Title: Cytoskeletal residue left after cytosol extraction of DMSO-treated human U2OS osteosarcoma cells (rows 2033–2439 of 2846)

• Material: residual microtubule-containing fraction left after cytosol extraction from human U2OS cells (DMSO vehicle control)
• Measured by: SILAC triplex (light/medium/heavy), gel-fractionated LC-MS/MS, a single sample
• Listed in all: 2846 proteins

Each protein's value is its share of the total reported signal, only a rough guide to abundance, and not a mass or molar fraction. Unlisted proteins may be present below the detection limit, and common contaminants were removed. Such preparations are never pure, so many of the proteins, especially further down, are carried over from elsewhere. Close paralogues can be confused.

MRPL16: 7.4 ppm, known location: mitochondrion; INF2: 7.4 ppm, known location: cytoplasm and perinuclear region; SYCP2: 7.4 ppm, known location: nucleus and chromosome; ZFP91: 7.4 ppm, known location: nucleus; KPNA6: 7.4 ppm; UHRF1: 7.4 ppm, known location: nucleus; MEAF6: 7.4 ppm, known location: nucleus and nucleolus; CLEC11A: 7.3 ppm, known location: cytoplasm and secreted; HAX1: 7.3 ppm, known location: mitochondrion and endoplasmic reticulum; AKAP1: 7.3 ppm, known location: mitochondrion; EIF2AK2: 7.3 ppm, known location: cytoplasm and nucleus; FAR1: 7.3 ppm, known location: peroxisome; VPS35: 7.3 ppm, known location: cytoplasm and membrane; RAB11FIP1: 7.2 ppm, known location: recycling endosome and cytoplasmic vesicle.
CENPL: 7.2 ppm, known location: nucleus and chromosome; MTPAP: 7.2 ppm, known location: cytoplasm and mitochondrion; UBE4B: 7.2 ppm, known location: cytoplasm and nucleus; RNF40: 7.2 ppm, known location: nucleus; SDC2: 7.2 ppm, known location: membrane; PPP2R1B: 7.2 ppm; PPIF: 7.1 ppm, known location: mitochondrion; GID8: 7.1 ppm, known location: cytoplasm and nucleus; GTF2H3: 7.1 ppm, known location: nucleus; ASH1L: 7.1 ppm, known location: nucleus and cell junction; PAFAH1B2: 7.1 ppm, known location: cytoplasm; HMOX1: 7 ppm, known location: endoplasmic reticulum; ARID4A: 7 ppm, known location: nucleus; TFIP11: 7 ppm, known location: cytoplasm and nucleus.
RAB35: 7 ppm, known location: cell membrane and membrane; PSME1: 7 ppm; AKR1A1: 7 ppm, known location: cytoplasm and cytosol; FARSA: 7 ppm, known location: cytoplasm; FARP2: 7 ppm; MRPS15: 6.9 ppm, known location: mitochondrion; MYO19: 6.9 ppm, known location: mitochondrion and cytoplasm; GMEB1: 6.9 ppm, known location: nucleus and cytoplasm; PHF23: 6.9 ppm, known location: nucleus and cytoplasm; MMS19: 6.9 ppm, known location: nucleus and cytoplasm; SDHC: 6.8 ppm, known location: mitochondrion; KIRREL1: 6.8 ppm, known location: cell membrane; SSU72: 6.8 ppm, known location: nucleus and cytoplasm; RPF1: 6.8 ppm, known location: nucleus and nucleolus.
PDRG1: 6.8 ppm, known location: cytoplasm; SMG5: 6.8 ppm, known location: cytoplasm and nucleus; CARS1: 6.8 ppm, known location: cytoplasm; CISD2: 6.8 ppm, known location: endoplasmic reticulum and mitochondrion; BCCIP: 6.8 ppm, known location: nucleus and cytoplasm; PALS1: 6.8 ppm, known location: Golgi and cell membrane; BMI1/PCGF2: 6.8 ppm, known location: nucleus and cytoplasm; DNTTIP1: 6.7 ppm, known location: nucleus; IKBIP: 6.7 ppm, known location: endoplasmic reticulum; CAVIN2: 6.7 ppm, known location: cytoplasm and cytosol; NXT2: 6.7 ppm, known location: nucleus and cytoplasm; RC3H1: 6.7 ppm, known location: cytoplasm and p-body; TARS1: 6.7 ppm, known location: cytoplasm; SPANXC/SPANXD/SPANXA1: 6.6 ppm, known location: cytoplasm and nucleus.
SRM: 6.6 ppm; AKAP12: 6.6 ppm, known location: cytoplasm and cell cortex; TIMM29: 6.6 ppm, known location: mitochondrion; KAT6A: 6.5 ppm, known location: nucleus and nucleolus; DRAP1: 6.5 ppm, known location: nucleus; WDR11: 6.5 ppm, known location: cytoplasm and cytoskeleton; ZMYM4: 6.5 ppm; FNDC3B: 6.5 ppm, known location: membrane; PARP2: 6.4 ppm, known location: nucleus and chromosome; CLTCL1: 6.4 ppm, known location: cytoplasmic vesicle membrane and membrane; FASTKD1: 6.4 ppm, known location: mitochondrion; MRPL18: 6.4 ppm, known location: mitochondrion; INTS8: 6.4 ppm, known location: nucleus and chromosome; ITSN1: 6.4 ppm, known location: endomembrane system and synapse.
DNAJC9: 6.4 ppm, known location: nucleus and cytoplasm; PIP4K2C: 6.4 ppm, known location: endoplasmic reticulum and cytoplasm; WDR33: 6.3 ppm, known location: nucleus; SLC12A4: 6.3 ppm, known location: cell membrane; NRDC: 6.3 ppm, known location: mitochondrion and cell projection; PTP4A2: 6.3 ppm, known location: cell membrane and early endosome; BLM: 6.3 ppm, known location: nucleus; UQCC2: 6.3 ppm, known location: mitochondrion; CTSB: 6.2 ppm, known location: lysosome and melanosome; PTK2: 6.2 ppm, known location: cell junction and focal adhesion; NUMB: 6.2 ppm, known location: cell membrane and endosome membrane; SORBS3: 6.2 ppm, known location: cell junction and cytoplasm; KCTD10/TNFAIP1/KCTD13: 6.2 ppm, known location: nucleus; ATF7IP: 6.2 ppm, known location: nucleus.
GHITM: 6.2 ppm, known location: mitochondrion; RPP14: 6.2 ppm, known location: nucleus and nucleolus; GRM1: 6.1 ppm, known location: cell membrane and postsynaptic cell membrane; CCDC90B: 6.1 ppm, known location: mitochondrion; MED19: 6.1 ppm, known location: nucleus; MICOS13: 6.1 ppm, known location: mitochondrion; DYNLT3: 6.1 ppm, known location: nucleus and cytoplasm; TNS3: 6.1 ppm, known location: cell junction and focal adhesion; THOC1: 6.1 ppm, known location: nucleus and nucleoplasm; FOXK2: 6 ppm, known location: nucleus and cytoplasm; EIF2B4: 6 ppm, known location: cytoplasm and cytosol; TENM2: 6 ppm, known location: cell membrane and presynaptic cell membrane; POLR2F: 6 ppm, known location: nucleus and nucleolus; CLSPN: 6 ppm, known location: nucleus.
ATP6V1H: 6 ppm, known location: cytoplasmic vesicle and clathrin-coated vesicle membrane; PPHLN1: 6 ppm, known location: nucleus and cytoplasm; WWC3: 5.9 ppm, known location: cytoplasm and cytosol; LRWD1: 5.9 ppm, known location: nucleus and chromosome; IPO8: 5.9 ppm, known location: cytoplasm and nucleus; RHOC: 5.9 ppm, known location: cell membrane and cleavage furrow; ZBTB10: 5.9 ppm, known location: nucleus; BCAT1: 5.9 ppm, known location: cytoplasm; SETD2: 5.8 ppm, known location: nucleus and chromosome; THBS1: 5.8 ppm, known location: secreted and cell surface; QPRT: 5.8 ppm; MYO6: 5.8 ppm, known location: Golgi and nucleus; ALG13: 5.8 ppm, known location: endoplasmic reticulum; QPCTL: 5.8 ppm, known location: Golgi.
MAGT1: 5.8 ppm, known location: cell membrane and endoplasmic reticulum; LACTB: 5.8 ppm, known location: mitochondrion; MAGI1: 5.8 ppm, known location: cell junction and tight junction; ZNF638: 5.8 ppm, known location: nucleus; ZNF830: 5.8 ppm, known location: nucleus and chromosome; BSG: 5.7 ppm, known location: melanosome and cell membrane; WASHC4: 5.7 ppm, known location: early endosome; NUDT1: 5.7 ppm, known location: cytoplasm and cytosol; PRC1: 5.7 ppm, known location: nucleus and cytoplasm; PRKCSH: 5.7 ppm, known location: endoplasmic reticulum; HSD17B12: 5.7 ppm, known location: endoplasmic reticulum; PRPF3: 5.7 ppm, known location: nucleus; TPRN: 5.7 ppm, known location: cell projection and stereocilium; BRCC3: 5.7 ppm, known location: nucleus and cytoplasm.
UBL4A: 5.7 ppm, known location: cytoplasm and cytosol; NFYB: 5.7 ppm, known location: nucleus; ALCAM: 5.7 ppm, known location: cell membrane and cell projection; FH: 5.7 ppm, known location: mitochondrion and cytoplasm; ABHD14B: 5.7 ppm, known location: cytoplasm and nucleus; VAT1: 5.6 ppm, known location: cytoplasm and mitochondrion; GALNT2: 5.6 ppm, known location: Golgi and secreted; BIRC6: 5.6 ppm, known location: Golgi and endosome; TMF1: 5.6 ppm, known location: cytoplasm and nucleus; STK24: 5.6 ppm, known location: cytoplasm and nucleus; REXO4: 5.6 ppm, known location: nucleus and nucleolus; DHX29: 5.6 ppm, known location: cytoplasm; UGGT1: 5.6 ppm, known location: endoplasmic reticulum; ZNF574: 5.5 ppm, known location: nucleus.
ATP6V1B2: 5.5 ppm, known location: apical cell membrane and melanosome; PPIC: 5.5 ppm, known location: cytoplasm; CBLL1: 5.5 ppm, known location: nucleus and nucleoplasm; ZHX2: 5.5 ppm, known location: nucleus; GMEB2: 5.5 ppm, known location: nucleus and cytoplasm; CTSL: 5.5 ppm, known location: lysosome and apical cell membrane; CCDC152: 5.5 ppm; IRF2BPL: 5.5 ppm, known location: nucleus; TMEM214: 5.5 ppm, known location: endoplasmic reticulum; TSPYL2: 5.5 ppm, known location: nucleus and cytoplasm; SLC25A4: 5.5 ppm, known location: mitochondrion and membrane; OSBPL8: 5.5 ppm, known location: endoplasmic reticulum and nucleus; EXOSC10: 5.4 ppm, known location: cytoplasm and nucleus; CUL4B: 5.4 ppm, known location: cytoplasm and nucleus.
RTN3: 5.4 ppm, known location: endoplasmic reticulum and Golgi; TTI1: 5.4 ppm, known location: cytoplasm; GABPB1/GABPB2: 5.4 ppm, known location: nucleus; UBE2A: 5.4 ppm, known location: late endosome and lysosome; RIOX1: 5.4 ppm, known location: nucleus and nucleolus; CNOT10: 5.4 ppm, known location: cytoplasm and nucleus; DHX15: 5.4 ppm, known location: nucleus and nucleolus; CUL4A: 5.4 ppm; GPNMB: 5.4 ppm, known location: cell membrane and melanosome membrane; EPB41L5: 5.4 ppm, known location: cytoplasm and cell junction; TM9SF3: 5.4 ppm, known location: membrane; ING2: 5.3 ppm, known location: nucleus; ZNF598: 5.3 ppm, known location: cytoplasm and cytosol; TALDO1: 5.3 ppm, known location: nucleus and cytoplasm.
KIF5B: 5.3 ppm, known location: cytoplasm and cytoskeleton; STRIP1: 5.3 ppm, known location: cytoplasm; IQGAP3: 5.3 ppm; CWC27: 5.3 ppm, known location: nucleus; CCDC124: 5.3 ppm, known location: cytoplasm and cytoskeleton; VPS26A: 5.3 ppm, known location: cytoplasm and endosome membrane; PAFAH1B3: 5.3 ppm, known location: cytoplasm; BBX: 5.3 ppm, known location: nucleus; PRPF38B: 5.3 ppm, known location: nucleus; SMC4: 5.2 ppm, known location: nucleus and cytoplasm; CENPP: 5.2 ppm, known location: nucleus and chromosome; SCARB2: 5.2 ppm, known location: lysosome; DCAF13: 5.2 ppm, known location: nucleus and nucleolus; C6orf120: 5.2 ppm, known location: secreted.
TPD52L2: 5.2 ppm; PRR3: 5.2 ppm; POLB: 5.2 ppm, known location: nucleus and cytoplasm; PHF6: 5.2 ppm, known location: nucleus and nucleolus; NEMF: 5.2 ppm, known location: cytoplasm and cytosol; NUP210: 5.1 ppm, known location: nucleus and nuclear pore complex; PRPF40B: 5.1 ppm, known location: nucleus; BUD13: 5.1 ppm, known location: nucleus; POU2F1: 5.1 ppm, known location: nucleus; YES1: 5.1 ppm, known location: cell membrane and cytoplasm; BUB1: 5.1 ppm, known location: nucleus and chromosome; GATAD2A: 5.1 ppm, known location: nucleus and chromosome; AOC1: 5.1 ppm, known location: secreted and extracellular space; SGPL1: 5.1 ppm, known location: endoplasmic reticulum.
KIF20A: 5.1 ppm, known location: Golgi and cytoplasm; MYG1: 5 ppm, known location: nucleus and nucleoplasm; POM121/POM121C: 5 ppm, known location: nucleus and nuclear pore complex; PXDN: 5 ppm, known location: secreted and extracellular space; UBXN1: 5 ppm, known location: cytoplasm; DTD1: 5 ppm, known location: nucleus and cytoplasm; UBL5: 5 ppm, known location: cytoplasm and nucleus; NEPRO: 5 ppm, known location: nucleus and nucleolus; CDC37: 5 ppm, known location: cytoplasm; AK1: 5 ppm, known location: cytoplasm; VAMP7: 5 ppm, known location: cytoplasmic vesicle and secretory vesicle membrane; L1RE1: 5 ppm, known location: nucleus and nucleolus; UROD: 5 ppm, known location: cytoplasm and cytosol; KANSL1: 4.9 ppm, known location: nucleus and chromosome.
SPTB: 4.9 ppm, known location: cytoplasm and cytoskeleton; JUND: 4.9 ppm, known location: nucleus; MAGEA1: 4.9 ppm, known location: cytoplasm and nucleus; CUSTOS: 4.9 ppm, known location: nucleus; NRBP1: 4.9 ppm, known location: cytoplasm and cell cortex; CEP131: 4.8 ppm, known location: cytoplasm and cytoskeleton; CTNNAL1: 4.8 ppm, known location: cytoplasm and cytoskeleton; BZW1: 4.8 ppm; ODF2: 4.8 ppm, known location: cytoplasm and cytoskeleton; JMJD1C: 4.8 ppm, known location: nucleus; TAF8: 4.8 ppm, known location: nucleus and cytoplasm; CMPK1: 4.8 ppm, known location: nucleus and cytoplasm; PRMT5: 4.8 ppm, known location: cytoplasm and nucleus; SRSF4: 4.8 ppm, known location: nucleus.
POLE: 4.8 ppm, known location: nucleus; PHC2: 4.8 ppm, known location: nucleus; AHCY: 4.8 ppm, known location: cytoplasm and melanosome; FHOD1: 4.8 ppm, known location: cytoplasm and cytoskeleton; TOP1: 4.7 ppm, known location: nucleus and nucleolus; STARD9: 4.7 ppm, known location: cytoplasm and cytoskeleton; SMARCAD1: 4.7 ppm, known location: nucleus and chromosome; TRIM56: 4.7 ppm, known location: cytoplasm; ZNF385A: 4.7 ppm, known location: cytoplasm and nucleus; PIP4K2A: 4.7 ppm, known location: cell membrane and nucleus; CRTAP: 4.7 ppm, known location: secreted and extracellular space; GOLIM4: 4.7 ppm, known location: Golgi and endosome membrane; FOXK1: 4.7 ppm, known location: nucleus and cytoplasm; UFC1: 4.6 ppm.
CDC73: 4.6 ppm, known location: nucleus; UBP1: 4.6 ppm, known location: nucleus; CLPTM1: 4.6 ppm, known location: membrane; RNF214: 4.6 ppm; ZMYM2: 4.6 ppm, known location: nucleus; FADS2: 4.6 ppm, known location: endoplasmic reticulum; SMC2: 4.6 ppm, known location: nucleus and cytoplasm; DNMT1: 4.6 ppm, known location: nucleus; NCAPH2: 4.6 ppm, known location: nucleus and chromosome; EIF2B3: 4.6 ppm, known location: cytoplasm and cytosol; PEPD: 4.5 ppm; TCF25: 4.5 ppm, known location: nucleus and cytoplasm; TOMM7: 4.5 ppm, known location: mitochondrion; NDUFA10: 4.5 ppm, known location: mitochondrion.
CDC16: 4.5 ppm, known location: cytoplasm and cytoskeleton; MTX1: 4.5 ppm, known location: membrane and mitochondrion; GORASP1: 4.5 ppm, known location: Golgi and endoplasmic reticulum; CIAO2B: 4.5 ppm, known location: nucleus and cytoplasm; IRF2BP2: 4.5 ppm, known location: cytoplasm and nucleus; PIGK: 4.5 ppm, known location: endoplasmic reticulum; MAP4K4: 4.5 ppm, known location: cytoplasm; CTDSPL2: 4.5 ppm; VASP: 4.5 ppm, known location: cytoplasm and cytoskeleton; UBQLN4/UBQLN1: 4.5 ppm, known location: nucleus and cytoplasm; EPHX1: 4.5 ppm, known location: microsome membrane and endoplasmic reticulum; ERCC4: 4.5 ppm, known location: nucleus and chromosome; PTK7: 4.4 ppm, known location: membrane and cell junction; GNB4: 4.4 ppm.
APLP2: 4.4 ppm, known location: cell membrane and nucleus; PDCD10: 4.4 ppm, known location: cytoplasm and Golgi; HMGCS1: 4.4 ppm, known location: cytoplasm; RNH1: 4.4 ppm, known location: cytoplasm and nucleus; MLLT11: 4.4 ppm, known location: nucleus and cytoplasm; PARP4: 4.4 ppm, known location: cytoplasm and nucleus; LSG1: 4.4 ppm, known location: cytoplasm and endoplasmic reticulum; SLC16A1: 4.4 ppm, known location: cell membrane and basolateral cell membrane; NUP42: 4.4 ppm, known location: nucleus and nuclear pore complex; UPF2: 4.3 ppm, known location: cytoplasm and perinuclear region; MRPS30: 4.3 ppm, known location: mitochondrion; TEP1: 4.3 ppm, known location: nucleus and chromosome; VMA22: 4.3 ppm, known location: endosome and lysosome; MAIP1: 4.3 ppm, known location: mitochondrion.
GNA11/GNA14: 4.3 ppm, known location: cell membrane and cytoplasm; MAGED2: 4.3 ppm; FAM50A: 4.3 ppm, known location: nucleus; ARMC10: 4.2 ppm, known location: endoplasmic reticulum and mitochondrion; SUCLG1: 4.2 ppm, known location: mitochondrion; DDX49: 4.2 ppm, known location: nucleus and nucleolus; CCDC59: 4.2 ppm, known location: nucleus; ARMC8: 4.2 ppm, known location: nucleus and cytoplasm; NDC1: 4.2 ppm, known location: nucleus and nuclear pore complex; WDR46: 4.2 ppm, known location: nucleus and nucleolus; COL4A2: 4.2 ppm, known location: secreted and extracellular space; GTF2I: 4.1 ppm, known location: cytoplasm and nucleus; TLN2: 4.1 ppm, known location: cytoplasm and cell junction; CLNS1A: 4.1 ppm, known location: cytoplasm and cytosol.
FAM184A: 4.1 ppm, known location: cytoplasm and p-body; CENPB: 4.1 ppm, known location: nucleus and chromosome; LRRC8A: 4.1 ppm, known location: cell membrane and lysosome; FEN1: 4.1 ppm, known location: nucleus and nucleolus; TMEM209: 4.1 ppm, known location: membrane and nucleus; EDC3: 4.1 ppm, known location: cytoplasm and p-body; S100A6: 4.1 ppm, known location: nucleus and cytoplasm; WNK1: 4 ppm, known location: cytoplasm and nucleus; NUDC: 4 ppm, known location: cytoplasm and cytoskeleton; LETM1: 4 ppm, known location: mitochondrion; PSME4: 4 ppm, known location: cytoplasm and cytosol; ACAA2: 4 ppm, known location: mitochondrion; SCAMP2: 4 ppm, known location: Golgi and recycling endosome membrane; RDH11: 3.9 ppm, known location: endoplasmic reticulum.
FAT1: 3.9 ppm, known location: cell membrane and nucleus; BANP: 3.9 ppm, known location: nucleus and cytoplasm; ACAD9: 3.9 ppm, known location: mitochondrion; GBF1: 3.9 ppm, known location: Golgi and endoplasmic reticulum; TELO2: 3.9 ppm, known location: cytoplasm and membrane; SHMT2: 3.9 ppm, known location: mitochondrion and cytoplasm; ARID2: 3.9 ppm, known location: nucleus; HPRT1: 3.9 ppm, known location: cytoplasm; ACLY: 3.9 ppm, known location: cytoplasm and cytosol; STUB1: 3.9 ppm, known location: cytoplasm and nucleus; USP5: 3.9 ppm, known location: cytoplasm and stress granule; OS9: 3.8 ppm, known location: endoplasmic reticulum; RBM28: 3.8 ppm, known location: nucleus and nucleolus; POLR2J/POLR2J2/POLR2J3: 3.8 ppm, known location: nucleus.
COL11A1: 3.8 ppm, known location: secreted and extracellular space; GSPT1: 3.8 ppm; EEA1: 3.8 ppm, known location: cytoplasm and early endosome membrane; MTFP1: 3.8 ppm, known location: mitochondrion; ZCCHC24: 3.8 ppm; ITPRID2: 3.8 ppm, known location: cytoplasm; IDH1: 3.8 ppm, known location: cytoplasm and cytosol; MSH2: 3.8 ppm, known location: nucleus and chromosome; SCFD1: 3.8 ppm, known location: cytoplasm and endoplasmic reticulum; HTT: 3.8 ppm, known location: cytoplasm and nucleus; C8orf82: 3.8 ppm; TMEM50A: 3.8 ppm, known location: membrane; CDCA5: 3.8 ppm, known location: nucleus and chromosome; RTF1: 3.8 ppm, known location: nucleus and nucleoplasm.
ZW10: 3.7 ppm, known location: cytoplasm and endoplasmic reticulum; CENPX: 3.7 ppm, known location: nucleus and chromosome; PCNT: 3.7 ppm, known location: cytoplasm and cytoskeleton; LONP1: 3.7 ppm, known location: mitochondrion; YME1L1: 3.7 ppm, known location: mitochondrion; IRF2BP1: 3.7 ppm, known location: nucleus; STK4: 3.7 ppm, known location: cytoplasm and nucleus; LRRFIP1: 3.7 ppm, known location: nucleus and cytoplasm; ASCC2: 3.7 ppm, known location: nucleus; MMS22L: 3.7 ppm, known location: nucleus and chromosome; ZC3H8: 3.7 ppm, known location: nucleus; BAZ1B: 3.7 ppm, known location: nucleus; MSI1: 3.7 ppm, known location: cytoplasm and nucleus; RINT1: 3.6 ppm, known location: cytoplasm and endoplasmic reticulum.
RERE: 3.6 ppm, known location: nucleus; CPOX: 3.6 ppm, known location: mitochondrion; DCTN3: 3.6 ppm, known location: cytoplasm and cytoskeleton; NIPBL: 3.6 ppm, known location: nucleus and chromosome; ENOPH1: 3.6 ppm, known location: cytoplasm and nucleus; NSFL1C: 3.6 ppm, known location: nucleus and Golgi; CHD2: 3.6 ppm, known location: nucleus; POLDIP2: 3.6 ppm, known location: mitochondrion and nucleus; TRMT6: 3.6 ppm, known location: nucleus; LTBP2: 3.6 ppm, known location: secreted and extracellular space; FDFT1: 3.5 ppm, known location: endoplasmic reticulum; SGTA: 3.5 ppm, known location: cytoplasm and nucleus; ISOC1: 3.5 ppm; EMSY: 3.5 ppm, known location: nucleus.
ATP5MJ: 3.5 ppm, known location: mitochondrion; NBAS: 3.5 ppm, known location: cytoplasm and endoplasmic reticulum; TIMP1: 3.4 ppm, known location: secreted; SATB1: 3.4 ppm, known location: nucleus and pml body; PRRC2B: 3.4 ppm; PIP4P1: 3.4 ppm, known location: late endosome membrane and lysosome; PITPNB: 3.4 ppm, known location: Golgi and endoplasmic reticulum; PREB: 3.4 ppm, known location: endoplasmic reticulum and nucleus; CDR2: 3.4 ppm; ING5: 3.4 ppm, known location: nucleus and chromosome; NECAP1: 3.4 ppm, known location: cytoplasmic vesicle and clathrin-coated vesicle membrane; SELENOI: 3.4 ppm, known location: endoplasmic reticulum; PARN: 3.4 ppm, known location: nucleus and cytoplasm; GNPNAT1: 3.3 ppm, known location: Golgi and endosome membrane.
LAMP2: 3.3 ppm, known location: lysosome and endosome membrane; TIMMDC1: 3.3 ppm, known location: mitochondrion; CYB5R1: 3.3 ppm, known location: membrane; ORC2: 3.3 ppm, known location: nucleus; KLC2: 3.3 ppm, known location: cytoplasm and cytoskeleton; PHF2/PHF8: 3.3 ppm, known location: nucleus and nucleolus; STX7: 3.3 ppm, known location: early endosome membrane; LAP3: 3.3 ppm, known location: cytoplasm; GINS4: 3.3 ppm, known location: nucleus and chromosome; ZNF451: 3.3 ppm, known location: nucleus and pml body; PITHD1: 3.3 ppm, known location: cytoplasm; TCEA1: 3.3 ppm, known location: nucleus; RIOX2: 3.3 ppm, known location: nucleus and nucleolus; ZC3H7B: 3.2 ppm, known location: nucleus.
MCM3AP: 3.2 ppm, known location: nucleus and nuclear pore complex; CENPQ: 3.2 ppm, known location: nucleus and chromosome; LYPLA2: 3.2 ppm, known location: cytoplasm; TACC1: 3.2 ppm, known location: cytoplasm and nucleus; PAICS: 3.2 ppm; TNRC6A: 3.2 ppm, known location: cytoplasm and p-body; TMEM205: 3.2 ppm, known location: membrane; LRRC1: 3.2 ppm, known location: cytoplasm and membrane; TENM3: 3.2 ppm, known location: cell membrane and cell projection; PRAME: 3.2 ppm, known location: nucleus and chromosome; ZFPL1: 3.2 ppm, known location: Golgi; AGK: 3.2 ppm, known location: mitochondrion; SORT1: 3.2 ppm, known location: Golgi and endosome membrane; HIBADH: 3.2 ppm, known location: mitochondrion.
ANAPC4: 3.1 ppm, known location: nucleus.